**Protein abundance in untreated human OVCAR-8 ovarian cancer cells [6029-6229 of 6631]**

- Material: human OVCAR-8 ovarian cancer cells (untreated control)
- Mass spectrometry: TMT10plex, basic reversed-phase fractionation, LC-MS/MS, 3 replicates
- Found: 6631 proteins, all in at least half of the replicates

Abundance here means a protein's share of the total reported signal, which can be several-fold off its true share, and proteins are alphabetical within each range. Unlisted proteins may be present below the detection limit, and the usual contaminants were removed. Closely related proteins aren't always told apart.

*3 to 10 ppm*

| Gene | Accession | Description |
| --- | --- | --- |
| ABLIM1 | O14639 | Actin-binding LIM protein 1 |
| ACOX3 | O15254 | Peroxisomal acyl-coenzyme A oxidase 3 |
| AFF1 | P51825 | AF4/FMR2 family member 1 |
| AGFG2 | O95081 | Arf-GAP domain and FG repeat-containing protein 2 |
| AGPAT5 | Q9NUQ2 | 1-acyl-sn-glycerol-3-phosphate acyltransferase epsilon |
| AMOTL1 | Q8IY63 | Angiomotin-like protein 1 |
| AP1S2 | P56377 | AP-1 complex subunit sigma-2 |
| AP5S1 | Q9NUS5 | AP-5 complex subunit sigma-1 |
| APPBP2 | Q92624 | Amyloid protein-binding protein 2 |
| ARAP3 | Q8WWN8 | Arf-GAP with Rho-GAP domain, ANK repeat and PH domain-containing protein 3 |
| ARID3A | Q99856 | AT-rich interactive domain-containing protein 3A |
| ARMC9 | Q7Z3E5 | LisH domain-containing protein ARMC9 |
| ARMCX2 | Q7L311 | Armadillo repeat-containing X-linked protein 2 |
| ATG101 | Q9BSB4 | Autophagy-related protein 101 |
| ATRIP | Q8WXE1 | ATR-interacting protein |
| BACH1 | O14867 | Transcription regulator protein BACH1 |
| BCL7C | Q8WUZ0 | B-cell CLL/lymphoma 7 protein family member C |
| BCOR | Q6W2J9 | BCL-6 corepressor |
| BET1 | O15155 | BET1 homolog |
| BOD1/BOD1L2 | Q96IK1 | Biorientation of chromosomes in cell division protein 1 |
| BORCS6 | Q96GS4 | BLOC-1-related complex subunit 6 |
| BRPF3 | Q9ULD4 | Bromodomain and PHD finger-containing protein 3 |
| CAPN15 | O75808 | Calpain-15 |
| CAVIN3 | Q969G5 | Caveolae-associated protein 3 |
| CCNDBP1 | O95273 | Cyclin-D1-binding protein 1 |
| CCNE2 | O96020 | G1/S-specific cyclin-E2 |
| CD58 | P19256 | Lymphocyte function-associated antigen 3 |
| CDC45 | O75419 | Cell division control protein 45 homolog |
| CHML | P26374 | Rab proteins geranylgeranyltransferase component A 2 |
| CIC | Q96RK0 | Protein capicua homolog |
| COMMD10 | Q9Y6G5 | COMM domain-containing protein 10 |
| COMMD8 | Q9NX08 | COMM domain-containing protein 8 |
| COQ2 | Q96H96 | 4-hydroxybenzoate polyprenyltransferase, mitochondrial |
| COX17 | Q14061 | Cytochrome c oxidase copper chaperone |
| CRTC2 | Q53ET0 | CREB-regulated transcription coactivator 2 |
| CYFIP2 | Q96F07 | Cytoplasmic FMR1-interacting protein 2 |
| DDB2 | Q92466 | DNA damage-binding protein 2 |
| DENND2A | Q9ULE3 | DENN domain-containing protein 2A |
| DICER1 | Q9UPY3 | Endoribonuclease Dicer |
| DLG5 | Q8TDM6 | Disks large homolog 5 |
| DMD | P11532 | Dystrophin |
| DNAJC16 | Q9Y2G8 | DnaJ homolog subfamily C member 16 |
| DTL | Q9NZJ0 | Denticleless protein homolog |
| EAPP | Q56P03 | E2F-associated phosphoprotein |
| EEF1AKMT1 | Q8WVE0 | EEF1A lysine methyltransferase 1 |
| EHHADH | Q08426 | Peroxisomal bifunctional enzyme |
| FAS | P25445 | Tumor necrosis factor receptor superfamily member 6 |
| FBH1 | Q8NFZ0 | F-box DNA helicase 1 |
| FBLL1 | A6NHQ2 | RNA 2'-O-methyltransferase FBLL1 |
| FBRS | Q9HAH7 | Probable fibrosin-1 |
| FBXO38 | Q6PIJ6 | F-box only protein 38 |
| FBXO45 | P0C2W1 | F-box/SPRY domain-containing protein 1 |
| GAS2L1 | Q99501 | GAS2-like protein 1 |
| GCAT | O75600 | 2-amino-3-ketobutyrate coenzyme A ligase, mitochondrial |
| GDE1 | Q9NZC3 | Glycerophosphodiester phosphodiesterase 1 |
| GGA2 | Q9UJY4 | ADP-ribosylation factor-binding protein GGA2 |
| GGNBP2 | Q9H3C7 | Gametogenetin-binding protein 2 |
| GIGYF1 | O75420 | GRB10-interacting GYF protein 1 |
| GLA | P06280 | Alpha-galactosidase A |
| GLRX | P35754 | Glutaredoxin-1 |
| GLRX2 | Q9NS18 | Glutaredoxin-2, mitochondrial |
| HIVEP2 | P31629 | Transcription factor HIVEP2 |
| HSP90AA5P | Q58FG0 | Putative heat shock protein HSP 90-alpha A5 |
| IFT22 | Q9H7X7 | Intraflagellar transport protein 22 homolog |
| ING4 | Q9UNL4 | Inhibitor of growth protein 4 |
| INO80C | Q6PI98 | INO80 complex subunit C |
| INPP5F | Q9Y2H2 | Phosphatidylinositide phosphatase SAC2 |
| INTS15 | Q96N11 | Integrator complex subunit 15 |
| KAT2A | Q92830 | Histone acetyltransferase KAT2A |
| KDM5A | P29375 | Lysine-specific demethylase 5A |
| KIDINS220 | Q9ULH0 | Kinase D-interacting substrate of 220 kDa |
| KIF13B | Q9NQT8 | Kinesin-like protein KIF13B |
| KIF21B | O75037 | Kinesin-like protein KIF21B |
| KLHL26 | Q53HC5 | Kelch-like protein 26 |
| KMT2B | Q9UMN6 | Histone-lysine N-methyltransferase 2B |
| LCMT2 | O60294 | tRNA wybutosine-synthesizing protein 4 |
| LCOR | Q96JN0 | Ligand-dependent corepressor |
| LMBR1 | Q8WVP7 | Limb region 1 protein homolog |
| LRATD2 | Q96KN1 | Protein LRATD2 |
| LSM5 | Q9Y4Y9 | U6 snRNA-associated Sm-like protein LSm5 |
| LYSMD3 | Q7Z3D4 | LysM and putative peptidoglycan-binding domain-containing protein 3 |
| MARCHF5 | Q9NX47 | E3 ubiquitin-protein ligase MARCHF5 |
| MARS2 | Q96GW9 | Methionine--tRNA ligase, mitochondrial |
| MBD4 | O95243 | Methyl-CpG-binding domain protein 4 |
| MCM8 | Q9UJA3 | DNA helicase MCM8 |
| MED22 | Q15528 | Mediator of RNA polymerase II transcription subunit 22 |
| METTL17 | Q9H7H0 | Ribosome assembly protein METTL17, mitochondrial |
| MLPH | Q9BV36 | Melanophilin |
| MND1 | Q9BWT6 | Meiotic nuclear division protein 1 homolog |
| MRPL18 | Q9H0U6 | Large ribosomal subunit protein uL18m |
| MRPL33 | O75394 | Large ribosomal subunit protein bL33m |
| MRPL55 | Q7Z7F7 | Large ribosomal subunit protein mL55 |
| MRTFA/MYOCD | Q969V6 | Myocardin-related transcription factor A |
| MTMR12 | Q9C0I1 | Myotubularin-related protein 12 |
| MYH14 | Q7Z406 | Myosin-14 |
| NAB1 | Q13506 | NGFI-A-binding protein 1 |
| NABP2 | Q9BQ15 | SOSS complex subunit B1 |
| NAV1 | Q8NEY1 | Neuron navigator 1 |
| NGRN | Q9NPE2 | Neugrin |
| NHSL3 | Q9P206 | NHS-like protein 3 |
| NKAPD1 | Q6ZUT1 | Uncharacterized protein NKAPD1 |
| NTAN1 | Q96AB6 | Protein N-terminal asparagine amidohydrolase |
| NUDT8 | Q8WV74 | Mitochondrial coenzyme A diphosphatase NUDT8 |
| OFD1 | O75665 | Centriole and centriolar satellite protein OFD1 |
| OSTM1 | Q86WC4 | Osteopetrosis-associated transmembrane protein 1 |
| OTULINL | Q9NUU6 | Inactive ubiquitin thioesterase OTULINL |
| PABIR2 | Q7Z309 | PABIR family member 2 |
| PAPOLG | Q9BWT3 | Poly(A) polymerase gamma |
| PARL | Q9H300 | Presenilin-associated rhomboid-like protein, mitochondrial |
| PARP10 | Q53GL7 | Protein mono-ADP-ribosyltransferase PARP10 |
| PEDS1 | A5PLL7 | Plasmanylethanolamine desaturase 1 |
| PIEZO2 | Q9H5I5 | Piezo-type mechanosensitive ion channel component 2 |
| PIK3AP1 | Q6ZUJ8 | Phosphoinositide 3-kinase adapter protein 1 |
| PLAU | P00749 | Urokinase-type plasminogen activator |
| PLCL2 | Q9UPR0 | Inactive phospholipase C-like protein 2 |
| PLD2 | O14939 | Phospholipase D2 |
| PLEKHM2 | Q8IWE5 | Pleckstrin homology domain-containing family M member 2 |
| PLSCR3 | Q9NRY6 | Phospholipid scramblase 3 |
| PMF1 | Q6P1K2 | Polyamine-modulated factor 1 |
| POLG | P54098 | DNA polymerase subunit gamma-1 |
| POLR3H | Q9Y535 | DNA-directed RNA polymerase III subunit RPC8 |
| POP7 | O75817 | Ribonuclease P protein subunit p20 |
| PRG4 | Q92954 | Proteoglycan 4 |
| PRKCZ | Q05513 | Protein kinase C zeta type |
| PRR12 | Q9ULL5 | Proline-rich protein 12 |
| PSEN1 | P49768 | Presenilin-1 |
| RAB38 | P57729 | Ras-related protein Rab-38 |
| RABAC1 | Q9UI14 | Prenylated Rab acceptor protein 1 |
| RAC3 | P60763 | Ras-related C3 botulinum toxin substrate 3 |
| RASSF1 | Q9NS23 | Ras association domain-containing protein 1 |
| RBM45 | Q8IUH3 | RNA-binding protein 45 |
| RBSN | Q9H1K0 | Rabenosyn-5 |
| REEP3 | Q6NUK4 | Receptor expression-enhancing protein 3 |
| RFK | Q969G6 | Riboflavin kinase |
| RND3 | P61587 | Rho-related GTP-binding protein RhoE |
| RNF121/RNF175 | Q9H920 | E3 ubiquitin ligase RNF121 |
| RNF2 | Q99496 | E3 ubiquitin-protein ligase RING2 |
| RPTOR | Q8N122 | Regulatory-associated protein of mTOR |
| RPUSD4 | Q96CM3 | Pseudouridylate synthase RPUSD4, mitochondrial |
| RUSF1 | Q96GQ5 | RUS family member 1 |
| RYBP | Q8N488 | RING1 and YY1-binding protein |
| SARAF | Q96BY9 | Store-operated calcium entry-associated regulatory factor |
| SCAND3 | Q6R2W3 | SCAN domain-containing protein 3 |
| SCLY | Q96I15 | Selenocysteine lyase |
| SEC11C | Q9BY50 | Signal peptidase complex catalytic subunit SEC11C |
| SF3B5 | Q9BWJ5 | Splicing factor 3B subunit 5 |
| SGF29 | Q96ES7 | SAGA-associated factor 29 |
| SGO1 | Q5FBB7 | Shugoshin 1 |
| SHANK2 | Q9UPX8 | SH3 and multiple ankyrin repeat domains protein 2 |
| SHB | Q15464 | SH2 domain-containing adapter protein B |
| SLC23A2 | Q9UGH3 | Solute carrier family 23 member 2 |
| SLC35E1 | Q96K37 | Solute carrier family 35 member E1 |
| SLC7A6OS | Q96CW6 | Probable RNA polymerase II nuclear localization protein SLC7A6OS |
| SMAD3/SMAD2 | P84022 | Mothers against decapentaplegic homolog 3 |
| SMG7 | Q92540 | Nonsense-mediated mRNA decay factor SMG7 |
| SNTA1 | Q13424 | Alpha-1-syntrophin |
| SP2 | Q02086 | Transcription factor Sp2 |
| SP9/SP8/SP5/… | P0CG40 | Transcription factor Sp9 |
| SPEG | Q15772 | Striated muscle preferentially expressed protein kinase |
| SRCIN1 | Q9C0H9 | SRC kinase signaling inhibitor 1 |
| SRMS/FRK/MET | Q9H3Y6 | Tyrosine-protein kinase Srms |
| STK11IP | Q8N1F8 | Serine/threonine-protein kinase 11-interacting protein |
| STX11 | O75558 | Syntaxin-11 |
| SYNGR3 | O43761 | Synaptogyrin-3 |
| TAOK2 | Q9UL54 | Serine/threonine-protein kinase TAO2 |
| TBC1D31 | Q96DN5 | TBC1 domain family member 31 |
| TCEA3 | O75764 | Transcription elongation factor A protein 3 |
| TDRD7 | Q8NHU6 | Tudor domain-containing protein 7 |
| THBS4 | P35443 | Thrombospondin-4 |
| TIMM17A | Q99595 | Mitochondrial import inner membrane translocase subunit Tim17-A |
| TIPIN | Q9BVW5 | TIMELESS-interacting protein |
| TMEM167A | Q8TBQ9 | Protein kish-A |
| TMEM41B | Q5BJD5 | Transmembrane protein 41B |
| TNS3 | Q68CZ2 | Tensin-3 |
| TOR1A | O14656 | Torsin-1A |
| TRAPPC1 | Q9Y5R8 | Trafficking protein particle complex subunit 1 |
| TTC21B | Q7Z4L5 | Tetratricopeptide repeat protein 21B |
| TTC9 | Q92623 | Tetratricopeptide repeat protein 9A |
| TTYH3 | Q9C0H2 | Protein tweety homolog 3 |
| TUBGCP6 | Q96RT7 | Gamma-tubulin complex component 6 |
| TUSC3 | Q13454 | Dolichyl-diphosphooligosaccharide--protein glycosyltransferase subunit TUSC3 |
| TXNL4B | Q9NX01 | Thioredoxin-like protein 4B |
| TYRO3 | Q06418 | Tyrosine-protein kinase receptor TYRO3 |
| TYW3 | Q6IPR3 | tRNA wybutosine-synthesizing protein 3 homolog |
| UBA52 | P62987 | Ubiquitin-ribosomal protein eL40 fusion protein |
| UBE2E3 | Q969T4 | Ubiquitin-conjugating enzyme E2 E3 |
| UBE2J2 | Q8N2K1 | Ubiquitin-conjugating enzyme E2 J2 |
| UCK1 | Q9HA47 | Uridine-cytidine kinase 1 |
| UEVLD | Q8IX04 | Ubiquitin-conjugating enzyme E2 variant 3 |
| UPP1 | Q16831 | Uridine phosphorylase 1 |
| UQCC3 | Q6UW78 | Ubiquinol-cytochrome-c reductase complex assembly factor 3 |
| USP38 | Q8NB14 | Ubiquitin carboxyl-terminal hydrolase 38 |
| VPS33B | Q9H267 | Vacuolar protein sorting-associated protein 33B |
| WDR7 | Q9Y4E6 | WD repeat-containing protein 7 |
| WRAP73 | Q9P2S5 | WD repeat-containing protein WRAP73 |
| XYLB | O75191 | Xylulose kinase |
| YIPF5 | Q969M3 | Protein YIPF5 |
| ZDHHC13/ZDHHC17 | Q8IUH4 | Palmitoyltransferase ZDHHC13 |
| ZMIZ1 | Q9ULJ6 | Zinc finger MIZ domain-containing protein 1 |
| ZNF146 | Q15072 | Zinc finger protein OZF |
| ZWILCH | Q9H900 | Protein zwilch homolog |